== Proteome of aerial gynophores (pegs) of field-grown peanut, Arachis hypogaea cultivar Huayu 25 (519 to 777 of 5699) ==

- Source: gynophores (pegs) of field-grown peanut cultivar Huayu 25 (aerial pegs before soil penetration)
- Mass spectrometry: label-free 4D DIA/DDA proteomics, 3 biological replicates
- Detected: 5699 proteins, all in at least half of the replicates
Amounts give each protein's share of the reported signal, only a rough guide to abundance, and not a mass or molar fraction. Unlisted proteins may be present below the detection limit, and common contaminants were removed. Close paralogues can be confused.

Ahy_A03g010952 (VDAC1.3(predicted)) [A0A445DP36]: 0.036%; Ahy_A02g008367 (3-ketoacyl-CoA thiolase(predicted)) [A0A445EEA1]: 0.036%; Ahy_A02g005645 (S5 DRBM domain-containing protein) [A0A445E7V8]: 0.036%; Ahy_A03g010616 (Ras-related protein Rab11A(predicted)) [A0A445DMY3]: 0.036%; Ahy_A08g037687 (PCI domain-containing protein) [A0A445BRH1]: 0.036%; Ahy_A02g005816 (NADH:ubiquinone reductase (non-electrogenic)) [A0A445E8H6]: 0.036%; Ahy_B03g064011 (Gamma carbonic anhydrase-like 2, mitochondrial(predicted)) [A0A444ZYG1]: 0.036%; Ahy_A05g022903 (Tr-type G domain-containing protein) [A0A445D1S9]: 0.036%; Ahy_A06g027778 (Dolichyl-diphosphooligosaccharide--protein glycosyltransferase subunit 2) [A0A445CPR3]: 0.036%; Ahy_B08g092270 (Plug_translocon domain-containing protein) [A0A444Y3L2]: 0.036%; Ahy_B01g055598 (Bet v I type allergen(predicted)) [A0A445AWT1]: 0.036%; Ahy_A09g044769 (M16C_associated domain-containing protein) [A0A445BKQ6]: 0.036%; Ahy_B07g088881 (HATPase_c domain-containing protein) [A0A444YFP3]: 0.036%; Ahy_B05g075352 (Aldose 1-epimerase) [A0A444Z123]: 0.036%; Ahy_B10g101038 (Allantoinase) [A0A444WYF6]: 0.035%; Ahy_B05g079414 (Aminopeptidase P1 isoform A(predicted)) [A0A444Z9S8]: 0.035%; Ahy_B09g095808 (Photosystem I reaction center subunit II) [A0A444XGJ6]: 0.035%; Ahy_B09g099827 (Ubiquitin receptor RAD23) [A0A444XUU2]: 0.035%; Ahy_B04g070156 (GTP-binding protein SAR1A(predicted)) [A0A444WPV8]: 0.035%; Ahy_Scaffold1g107411 (RRM domain-containing protein) [A0A444WVS5]: 0.035%; Ahy_B09g097835 (Methyltransferase) [A0A444XQI3]: 0.035%; Ahy_B06g080360 (Glutamine amidotransferase type-2 domain-containing protein) [A0A444YHX7]: 0.035%; Ahy_A05g025844 (TPR_REGION domain-containing protein(predicted)) [A0A445D9R0]: 0.035%; eIF(iso)4E (Eukaryotic translation initiation factor isoform 4E) [A0A445AGS0]: 0.035%.
Ahy_B07g088868 (Glucose-1-phosphate adenylyltransferase) [A0A444YFQ5]: 0.035%; Ahy_A08g037935 (Probable 6-phosphogluconolactonase) [A0A445BSF3]: 0.035%; Ahy_A03g010959 (Tyrosinase_Cu-bd domain-containing protein(predicted)) [A0A445DP80]: 0.035%; Ahy_A05g025002 (Abhydrolase_3 domain-containing protein) [A0A445D803]: 0.035%; Ahy_A01g003134 (AAA domain-containing protein) [A0A445ESM3]: 0.034%; Ahy_A06g030940 (Vacuolar protein-sorting-associated protein 36) [A0A445CXW5]: 0.034%; Ahy_A01g003961 (VWFA domain-containing protein) [A0A445EUE2]: 0.034%; Ahy_A01g004133 (HVA22-like protein) [A0A445EUX5]: 0.034%; Ahy_A02g005377 (Ribosomal_S13_N domain-containing protein) [A0A445E6K4]: 0.034%; Ahy_B03g062820 (Ribosomal_L18e/L15P domain-containing protein) [A0A444ZVH7]: 0.034%; Ahy_A04g017085 (Diadenosine tetraphosphate synthetase) [A0A445D9W9]: 0.034%; Ahy_B10g102421 (Abhydrolase_3 domain-containing protein(predicted)) [A0A444X1S9]: 0.034%; Ahy_B02g061329 (Inosine-5'-monophosphate dehydrogenase) [A0A445AKN0]: 0.034%; Ahy_B05g075966 (3-oxo-delta(4,5)-steroid 5-beta-reductase-like protein(predicted)) [A0A444Z2C3]: 0.034%; Ahy_B03g062908 (Ras-related protein RHN1(predicted)) [A0A444ZVP0]: 0.034%; Ahy_A06g029900 (Sieve element occlusion m(predicted)) [A0A445CUI0]: 0.034%; Ahy_B09g098674 (Probable 6-phosphogluconolactonase) [A0A444XRV6]: 0.034%; Ahy_A02g009518 (Oxygen-evolving enhancer protein 3(predicted)) [A0A445EH87]: 0.034%; Ahy_B10g101769 (T-complex protein 1 subunit epsilon(predicted)) [A0A444X0C6]: 0.034%; Ahy_B03g062930 (Glutathione transferase) [A0A444ZVR6]: 0.034%; Ahy_B09g099666 (Putative serine protease EDA2(predicted)) [A0A444XVD8]: 0.034%; Ahy_B10g106448 (9/13-hydroperoxide lyase(predicted)) [A0A444XAV7]: 0.034%; Ahy_B04g071998 (Pyruvate dehydrogenase E1 component subunit beta) [A0A444ZM49]: 0.034%; Ahy_B08g094400 (Glutaredoxin-dependent peroxiredoxin) [A0A444Y8S7]: 0.033%.
Ahy_B02g057821 (Aminotran_1_2 domain-containing protein) [A0A445AD24]: 0.033%; Ahy_A08g038524 (Glucose-6-phosphate isomerase) [A0A445BTQ1]: 0.033%; Ahy_Scaffold1g107368 (Phosphoribulokinase) [A0A444WVJ5]: 0.033%; Ahy_A06g026732 (Proliferating cell nuclear antigen) [A0A445CLH1]: 0.033%; Ahy_A04g017088 (T-complex protein 1 subunit zeta(predicted)) [A0A445D9Y2]: 0.033%; Ahy_A01g001693 (40S ribosomal protein S3) [A0A0A6ZDX8]: 0.033%; Ahy_A01g001063 (Dihydrolipoamide dehydrogenase(predicted)) [A0A445ELZ8]: 0.033%; Ahy_A07g036852 (Sulfurtransferase) [A0A445CH38]: 0.033%; Ahy_B06g081108 (Glutathione synthetase) [A0A444YK27]: 0.033%; Ahy_A07g035935 (Succinate-semialdehyde dehydrogenase) [A0A445CEU3]: 0.033%; Ahy_A02g008025 (Lambda class glutathione S-transferase(predicted)) [A0A445EE69]: 0.033%; Ahy_A09g042154 (WD_REPEATS_REGION domain-containing protein) [A0A445BEX1]: 0.033%; Ahy_A10g047950 (Phosphopyruvate hydratase) [A0A445B3V7]: 0.033%; Ahy_B03g062040 (60S ribosomal protein L35a-1(predicted)) [A0A444ZT56]: 0.033%; Ahy_A06g027034 (CS domain-containing protein) [A0A445CMF2]: 0.032%; Ahy_A03g016421 (Synaptotagmin-2 isoform A(predicted)) [A0A445E374]: 0.032%; Ahy_B08g092660 (Thioredoxin domain-containing protein) [A0A444Y4E5]: 0.032%; Ahy_B07g088739 (AAI domain-containing protein) [A0A444YFA6]: 0.032%; Ahy_A07g036897 (Photosystem II 10 kDa polypeptide, chloroplastic) [A0A445CH92]: 0.032%; Ahy_A03g011766 (Malate dehydrogenase) [A0A445DRP9]: 0.032%; Ahy_A08g040544 (Peptidase A1 domain-containing protein) [A0A445BZH4]: 0.032%; Ahy_B06g084334 (Apyrase 2-like(predicted)) [A0A444YRM2]: 0.032%; Ahy_A03g010802 (NADH dehydrogenase [ubiquinone] iron-sulfur protein 8, mitochondrial isoform A(predicted)) [A0A445DNJ3]: 0.032%; Ahy_A07g033557 (Fn3_like domain-containing protein) [A0A445C9U1]: 0.032%.
THI1 (Thiamine thiazole synthase, chloroplastic) [A0A445D891]: 0.032%; Ahy_B05g078290 (PABS domain-containing protein) [A0A444Z6Q7]: 0.032%; Ahy_B06g080762 (Chorismate synthase) [A0A444YIZ1]: 0.032%; Ahy_A03g011090 (Nucleic acid-binding protein(predicted)) [A0A445DPJ7]: 0.032%; Ahy_A02g006583 (Ferritin) [A0A445EA24]: 0.032%; Ahy_A09g041951 (Diphosphomevalonate decarboxylase) [A0A445BEA8]: 0.032%; Ahy_A09g046047 (Lipoxygenase) [A0A445BNU6]: 0.032%; Ahy_A10g050902 (Inorganic diphosphatase) [A0A445BAT5]: 0.032%; Ahy_B06g083189 (1,4-alpha-glucan branching enzyme) [A0A444YPD7]: 0.032%; Ahy_B04g071034 (Peptidase_M24 domain-containing protein) [A0A444ZJQ9]: 0.032%; Ahy_B05g075091 (40S ribosomal protein S7) [A0A444Z0F7]: 0.032%; Ahy_A05g023278 (Proteasome endopeptidase complex) [A0A445D336]: 0.032%; Ahy_B06g085686 (Aspartate--tRNA ligase) [A0A444YV98]: 0.032%; Ahy_B03g063846 (Ribonuclease) [A0A444ZY78]: 0.031%; Ahy_B09g100152 (40S ribosomal protein S3a) [A0A444XVW0]: 0.031%; Ahy_B04g069470 (Aminomethyltransferase) [A0A444ZCQ0]: 0.031%; Ahy_A09g044635 (Mitochondrial Rho GTPase) [A0A445BKG6]: 0.031%; GDH1 (Glutamate dehydrogenase) [A0A142F3D2]: 0.031%; Ahy_B10g103251 (Polyadenylate-binding protein) [A0A444X3D0]: 0.031%; Ahy_A07g033775 (Fe2OG dioxygenase domain-containing protein) [A0A445CAG0]: 0.031%; Ahy_B03g065281 (C2 NT-type domain-containing protein(predicted)) [A0A445A189]: 0.031%; Ahy_A10g049496 (60S ribosomal protein L13) [A0A445B795]: 0.031%; Ahy_A03g016596 (Allene oxide synthase 3(predicted)) [A0A445E3T0]: 0.031%; Ahy_A08g039214 (Glutelin type-A 1(predicted)) [A0A445BVN0]: 0.031%.
Ahy_B03g062857 (UDP-glycosyltransferase 91A1 (Fragment)(predicted)) [A0A444ZVQ8]: 0.031%; Ahy_A08g040444 (Bet_v_1 domain-containing protein(predicted)) [A0A445BZL2]: 0.031%; Ahy_A02g005651 (40S ribosomal protein S17(predicted)) [A0A445E7X0]: 0.031%; Ahy_B04g069825 (Peroxidase) [A0A444ZDN9]: 0.031%; Ahy_B10g101448 (3-hydroxyisobutyryl-CoA hydrolase-like protein 5 isoform A(predicted)) [A0A444WZM6]: 0.031%; Ahy_A07g033273 (NADH dehydrogenase [ubiquinone] flavoprotein 2, mitochondrial(predicted)) [A0A445C8U1]: 0.031%; Ahy_Scaffold6g107954 (Coatomer subunit epsilon(predicted)) [A0A444WP95]: 0.031%; Ahy_A07g031388 (Peroxisomal and mitochondrial division factor 2 isoform A(predicted)) [A0A445C3P1]: 0.031%; Ahy_B10g101152 (Pyruvate decarboxylase) [A0A444WYN1]: 0.031%; Ahy_A05g024987 (Long chain acyl-CoA synthetase 6(predicted)) [A0A445D7A6]: 0.031%; Ahy_B04g069871 (Obg-like ATPase 1) [A0A444ZDX5]: 0.03%; Ahy_B09g099967 (Putative cinnamyl alcohol dehydrogenase) [A0A444XVB0]: 0.03%; Ahy_A07g031976 (Plasma membrane intrinsic protein 1) [A0A445C5N2]: 0.03%; Ahy_A09g045088 (Peptidyl-prolyl cis-trans isomerase) [A0A445BLI6]: 0.03%; Ahy_A10g047357 (10 kDa chaperonin-like(predicted)) [A0A445B2D9]: 0.03%; Ahy_A05g022660 (Transmembrane 9 superfamily member) [A0A445D152]: 0.03%; Ahy_A06g027839 (AAA domain-containing protein) [A0A445CPZ1]: 0.03%; Ahy_A10g050757 (Actin 1(predicted)) [A0A445BAE6]: 0.03%; Ahy_B03g063224 (Vesicle-fusing ATPase) [A0A444ZWR3]: 0.03%; PURA (Adenylosuccinate synthetase, chloroplastic) [A0A444ZJY2]: 0.03%; Ahy_A01g001534 (Lysine--tRNA ligase) [A0A445ENV4]: 0.029%; Ahy_A01g002896 (Ribosomal protein L15) [A0A445ES32]: 0.029%; Ahy_A07g034061 (Glutamine amidotransferase type-2 domain-containing protein) [A0A445CAS1]: 0.029%; Ahy_A07g032009 (17.6 kDa class I heat shock protein(predicted)) [A0A445C5P3]: 0.029%.
Ahy_B10g104643 (Eukaryotic translation initiation factor 3 subunit B) [A0A444X619]: 0.029%; Ahy_A04g018186 (Cysteine synthase) [A0A445DD16]: 0.029%; Ahy_B03g067178 (DLH domain-containing protein) [A0A445A5Z7]: 0.029%; Ahy_B01g051582 (UBC core domain-containing protein) [A0A445AMH7]: 0.029%; Ahy_B09g095530 (UMP-CMP kinase) [A0A444XF69]: 0.029%; Ahy_A07g032659 (FBPase domain-containing protein(predicted)) [A0A445C7B3]: 0.029%; Ahy_A09g046467 (Aquaporin TIP2-1(predicted)) [A0A445BQ15]: 0.029%; Ahy_A06g027506 (Aldo/keto reductase(predicted)) [A0A445CNX1]: 0.029%; Ahy_B08g093787 (Cu-oxidase domain-containing protein/Cu-oxidase_2 domain-containing protein/Cu-oxidase_3 domain-containing protein(predicted)) [A0A444Y784]: 0.028%; Ahy_A07g036280 (NmrA domain-containing protein) [A0A445CFR2]: 0.028%; Ahy_A04g018034 (Pyr_redox_2 domain-containing protein) [A0A445DCP8]: 0.028%; Ahy_A03g010176 (Nup54 domain-containing protein) [A0A445DLE3]: 0.028%; Ahy_A05g021723 (Ankyrin repeat domain-containing protein 2B) [A0A445CY91]: 0.028%; Ahy_B03g065131 (ATP synthase subunit alpha, mitochondrial) [A0A445A0X3]: 0.028%; Ahy_B01g057026 (Plasma membrane ATPase) [A0A445B027]: 0.028%; Ahy_A06g029890 (Lipase_GDSL domain-containing protein) [A0A445CUI2]: 0.028%; Ahy_B10g101278 (Chlorophyll a-b binding protein, chloroplastic) [A0A444WZ23]: 0.028%; Ahy_A09g041478 (Dolichyl-diphosphooligosaccharide--protein glycosyltransferase subunit 1) [A0A445BCW2]: 0.028%; Ahy_A03g016141 (Methionyl-tRNA synthetase) [A0A445E2D5]: 0.028%; Ahy_B05g074639 (Asparagine--tRNA ligase) [A0A444YZR3]: 0.028%; Ahy_A03g016545 (Coatomer subunit gamma(predicted)) [A0A445E3K4]: 0.028%; Ahy_B09g094651 (60S ribosomal protein L27) [A0A444XBZ0]: 0.028%; Ahy_B08g094091 (Protein disulfide-isomerase) [A0A444Y833]: 0.028%; Ahy_A10g050484 (Very-long-chain 3-oxoacyl-CoA reductase 1(predicted)) [A0A445B9H0]: 0.028%.
Ahy_A04g021463 (NAD(P)-bd_dom domain-containing protein) [A0A445DKG2]: 0.028%; Ahy_A01g001328 (MFS domain-containing protein) [A0A445EN27]: 0.028%; Ahy_A04g018958 (GDP-L-fucose synthase) [A0A445DF24]: 0.028%; Ahy_A06g026284 (Beta-galactosidase) [A0A445CK23]: 0.028%; Ahy_A03g012282 (PKS_ER domain-containing protein) [A0A445DSZ0]: 0.028%; Ahy_B08g092859 (Ubiquitin carboxyl-terminal hydrolase) [A0A444Y4Z0]: 0.028%; Ahy_A01g001970 (1-deoxy-D-xylulose-5-phosphate reductoisomerase) [A0A445EQ23]: 0.028%; Ahy_B07g086330 (Lectin_legB domain-containing protein) [A0A444Y9I6]: 0.028%; Ahy_B03g068643 (Ferredoxin) [A0A445AAJ5]: 0.028%; Ahy_B10g100989 (KOW domain-containing protein) [A0A444WY74]: 0.027%; Ahy_A06g025988 (40S ribosomal protein S23) [U3MF97]: 0.027%; Ahy_A08g039975 (ras-related protein Rab11D(predicted)) [A0A445BY48]: 0.027%; Ahy_A03g016212 (Putrescine aminotransferase(predicted)) [A0A445E2J6]: 0.027%; Ahy_A03g016980 (Carboxypeptidase) [A0A445E4U9]: 0.027%; Ahy_A10g046973 (Annexin) [A0A445B159]: 0.027%; Ahy_B02g057526 (Glycosyltransferase) [A0A445ACD0]: 0.027%; Ahy_B05g079613 (Glycosyltransferase) [A0A444ZAI1]: 0.027%; Ahy_B10g105507 (Diaminopimelate decarboxylase 2, chloroplastic(predicted)) [A0A444X8L1]: 0.027%; Ahy_A01g004687 (Peptidase A1 domain-containing protein) [A0A445EWU3]: 0.027%; Ahy_A04g019835 (Peptidylprolyl isomerase) [A0A445DGU8]: 0.027%; Ahy_A08g037941 (Cytochrome b5 heme-binding domain-containing protein) [A0A445BS87]: 0.027%; Ahy_A07g031771 (Peroxidase) [A0A445C521]: 0.027%; Ahy_B02g059350 (Ribos_L4_asso_C domain-containing protein) [A0A445AGJ8]: 0.027%; Ahy_A10g050770 (Soyasaponin III rhamnosyltransferase(predicted)) [A0A445BAG5]: 0.027%.
Ahy_A04g017094 (Ubiquitin receptor RAD23) [A0A445D9Z4]: 0.026%; Ahy_A03g011814 (Glycosyltransferase) [A0A445DRS1]: 0.026%; Ahy_A09g041845 (Protease 2(predicted)) [A0A445BDY1]: 0.026%; Ahy_A10g051089 (Eukaryotic translation initiation factor 3 subunit D) [A0A444WYH7]: 0.026%; Ahy_B03g067309 (Patellin-3 isoform A(predicted)) [A0A445A6E4]: 0.026%; Ahy_A09g045817 (Peptidylprolyl isomerase) [A0A445BN90]: 0.026%; Ahy_A07g031016 (GOLD domain-containing protein) [A0A444YFW0]: 0.026%; Ahy_A02g005487 (V-type proton ATPase subunit G) [A0A445E6W3]: 0.026%; Ahy_B06g081676 (Lipoxygenase) [A0A444YLS2]: 0.026%; Ahy_A03g012041 (PCI domain-containing protein) [A0A445DSD2]: 0.026%; Ahy_A08g037775 (Dolichyl-diphosphooligosaccharide--protein glycosyltransferase subunit 1) [A0A445BRX5]: 0.026%; Ahy_A06g026061 (Cation_ATPase_N domain-containing protein) [A0A445CJB1]: 0.026%; Ahy_A03g010985 (Protein-synthesizing GTPase) [A0A445DP66]: 0.026%; Ahy_B03g066384 (NADPH-protochlorophyllide oxidoreductase) [A0A445A3V0]: 0.026%; Ahy_A02g009698 (Cytochrome b5 heme-binding domain-containing protein) [A0A445EHT4]: 0.026%; Ahy_B04g069345 (Glutamine synthetase) [A0A444ZCD3]: 0.026%; Ahy_B04g069678 (Farnesyl pyrophosphate synthetase 1(predicted)) [A0A444ZDE3]: 0.026%; Ahy_A07g032664 (Protein TIC110, chloroplastic isoform A(predicted)) [A0A445C7A0]: 0.025%; Ahy_A04g017756 (UDPGT domain-containing protein) [A0A445DBY4]: 0.025%; Ahy_A03g010386 (AAA domain-containing protein) [A0A445DM32]: 0.025%; Ahy_B07g086174 (Cytochrome c oxidase subunit 6b-1(predicted)) [A0A444Y9E9]: 0.025%; Ahy_A09g044801 (IBB domain-containing protein) [A0A445BKU1]: 0.025%; Ahy_A10g050846 (Peptidylprolyl isomerase) [A0A445BAK9]: 0.025%; Ahy_A02g005636 (Tyrosine--tRNA ligase) [A0A445E787]: 0.025%.
Ahy_A06g027479 (Proteasome subunit beta) [A0A445CNU0]: 0.025%; Ahy_B10g105459 (Aldose 1-epimerase(predicted)) [A0A444X861]: 0.025%; Ahy_A01g003895 (Chitinase) [A0A445EUM4]: 0.025%; Ahy_B03g062932 (Glutamate decarboxylase) [A0A444ZVX7]: 0.025%; Ahy_A10g047213 (PCI domain-containing protein) [A0A445B200]: 0.025%; Ahy_A02g004981 (40S ribosomal protein S28(predicted)) [A0A445E5C3]: 0.025%; Ahy_Scaffold1g106846 (V-type proton ATPase subunit H) [A0A444WSL6]: 0.025%; Ahy_A09g043365 (GLTP domain-containing protein) [A0A445BI27]: 0.025%; Ahy_A10g051274 (Putative GDSL-like lipase acylhydrolase protein(predicted)) [A0A445BCB9]: 0.025%; Ahy_B08g092399 (protein DJ-1 homolog B(predicted)) [A0A444Y3Z7]: 0.025%; Ahy_A02g007115 (Shikimate O-hydroxycinnamoyltransferase(predicted)) [A0A445EBU1]: 0.025%; Ahy_A03g011890 (Acyl-coenzyme A oxidase) [A0A445DS12]: 0.025%; Ahy_B06g080698 (Nodal modulator 1(predicted)) [A0A444YIW5]: 0.025%; Ahy_B08g093021 (NAD(P)H dehydrogenase (quinone)) [A0A444Y536]: 0.025%; Ahy_A01g004462 (SERPIN domain-containing protein) [A0A445EW59]: 0.025%; Ahy_B02g058663 (Dolichyl-diphosphooligosaccharide--protein glycosyltransferase subunit 2) [A0A445AF29]: 0.025%; Ahy_B09g100162 (1,2-dihydroxy-3-keto-5-methylthiopentene dioxygenase) [A0A444XVW9]: 0.025%; Ahy_Scaffold1g107081 (Putative enoyl-CoA hydratase 2, mitochondrial(predicted)) [A0A444WUL5]: 0.024%; Ahy_A01g004004 (60S acidic ribosomal protein P2B(predicted)) [A0A445EUK7]: 0.024%; Ahy_B08g090121 (Bet_v_1 domain-containing protein) [A0A444XZI9]: 0.024%; Ahy_A10g050549 (3-oxoacyl-[acyl-carrier-protein] reductase) [A0A445B9N4]: 0.024%; Ahy_B05g079698 (NADH dehydrogenase [ubiquinone] iron-sulfur protein 4, mitochondrial) [A0A444WU69]: 0.024%; Ahy_B04g073672 (4-hydroxy-4-methyl-2-oxoglutarate aldolase) [A0A444ZR08]: 0.024%; PFP-BETA (Pyrophosphate--fructose 6-phosphate 1-phosphotransferase subunit beta) [A0A445EL27]: 0.024%.
Ahy_B10g101915 (Phospho-2-dehydro-3-deoxyheptonate aldolase) [A0A444X0M0]: 0.024%; Ahy_B06g084108 (60S ribosomal protein L6) [A0A444YQZ9]: 0.024%; Ahy_B09g099860 (Glutaminyl-tRNA synthetase) [A0A444XUY1]: 0.024%; Ahy_B06g081499 (Importin N-terminal domain-containing protein) [A0A444YLH2]: 0.024%; Ahy_B01g055976 (L-ascorbate oxidase-like isoform A(predicted)) [A0A445AXL4]: 0.024%; Ahy_B06g081169 (40S ribosomal protein S24) [A0A444YK94]: 0.024%; Ahy_B05g078804 (Cytochrome c domain-containing protein) [A0A444Z814]: 0.024%; Ahy_A05g023257 (40S ribosomal protein S26) [A0A445D2W1]: 0.024%; Ahy_A03g016588 (Glutamate-1-semialdehyde 2,1-aminomutase) [A0A445E3R9]: 0.024%; Ahy_A07g031433 (Fiber protein Fb15 (Fragment)(predicted)) [A0A445C3V7]: 0.024%; Ahy_A05g023618 (GRAM domain-containing protein) [A0A445D405]: 0.024%; Ahy_A09g042159 (Spore coat protein A(predicted)) [A0A445BEY2]: 0.024%; Ahy_A03g015102 (Transmembrane 9 superfamily member) [A0A445DZI2]: 0.024%; Ahy_B06g082007 (Inorganic diphosphatase) [A0A444YMT7]: 0.024%; Ahy_Scaffold1g107112 (Ferredoxin--NADP reductase, chloroplastic) [A0A444WUG6]: 0.024%; Ahy_B09g095376 (HABP4_PAI-RBP1 domain-containing protein) [A0A444XDN9]: 0.023%; Ahy_B06g081061 (Seryl-tRNA synthetase) [A0A444YJX3]: 0.023%; Ahy_A10g051264 (26S proteasome regulatory subunit RPN11) [A0A445BC52]: 0.023%; Ahy_A03g010415 (Beta-ketoacyl-[acyl-carrier-protein] synthase I) [A0A445DMI3]: 0.023%; Ahy_B03g062341 (Phytocyanin domain-containing protein) [A0A444ZTX7]: 0.023%; Ahy_B02g060505 (60S ribosomal protein L13a-4(predicted)) [A0A445AIM2]: 0.023%; Ahy_A09g042184 (S-methyl-5-thioribose kinase) [A0A445BF37]: 0.023%; Ahy_A08g040977 (Beta-galactosidase) [A0A445C196]: 0.023%; MCAT1-3 ([Acyl-carrier-protein] S-malonyltransferase) [D8KXY7]: 0.023%.
Ahy_B03g067632 (Epimerase domain-containing protein) [A0A445A7F0]: 0.023%; Ahy_A01g004283 (Peroxidase) [A0A445EVF8]: 0.023%; Ahy_B03g068713 (Elongation factor Tu) [A0A445AB33]: 0.023%; Ahy_A07g034852 (Catalase) [A0A445CCX1]: 0.023%; Ahy_B05g076766 (HATPase_c domain-containing protein) [A0A444Z3X1]: 0.023%; Ahy_B05g079165 (3-hydroxy-3-methylglutaryl coenzyme A synthase) [A0A444Z990]: 0.023%; Ahy_B01g055824 (Amine oxidase) [A0A445AXA0]: 0.023%; Ahy_A03g014503 (Phosphotransferase) [A0A445DXX9]: 0.023%; Ahy_A03g012897 (Dynamin-related protein 12A(predicted)) [A0A445DUF4]: 0.023%; Ahy_A03g011813 (Methylmalonate-semialdehyde dehydrogenase (CoA acylating)) [A0A445DRS8]: 0.023%; Ahy_B01g051627 (Cystatin domain-containing protein) [A0A445AMF3]: 0.023%; Ahy_B08g089929 (Dirigent protein) [A0A444XZ55]: 0.023%; Ahy_A08g038747 (Beta-fructofuranosidase, insoluble isoenzyme CWINV1 isoform A(predicted)) [A0A445BU92]: 0.022%; Ahy_A01g002959 (Ras-related protein RABD2c(predicted)) [A0A445ERV4]: 0.022%; Ahy_A09g042673 (40S ribosomal protein S4) [A0A445BGH5]: 0.022%; Ahy_A09g046152 (Chaperonin CPN60-like 2, mitochondrial(predicted)) [A0A445BNZ5]: 0.022%; Ahy_A02g009653 (Pyruvate dehydrogenase E1 component subunit alpha) [A0A445EHL8]: 0.022%; Ahy_A04g017692 (V-type proton ATPase subunit) [A0A444ZQB2]: 0.022%; Ahy_B01g056552 (Porphyromonas-type peptidyl-arginine deiminase family protein isoform 4(predicted)) [A0A445AZ17]: 0.022%.